**PF1042 hypothetical protein PF1042 in Pyrococcus furiosus**

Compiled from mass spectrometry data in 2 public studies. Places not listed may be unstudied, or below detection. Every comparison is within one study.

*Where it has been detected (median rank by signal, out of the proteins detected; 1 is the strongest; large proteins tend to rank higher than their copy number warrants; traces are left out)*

cultured cells: no. 250 of 780 (2 studies, 210 to 300)

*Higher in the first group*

Pyrococcus furiosus DSM 3638 cells; severe heat shock (1 h) vs control: 1.7× (n=2)
Pyrococcus furiosus DSM 3638 cells; severe heat shock (2 h) vs control: 2.2× (n=2)
Pyrococcus furiosus DSM 3638 cells; severe heat shock (3 h) vs control: 2.6× (n=2)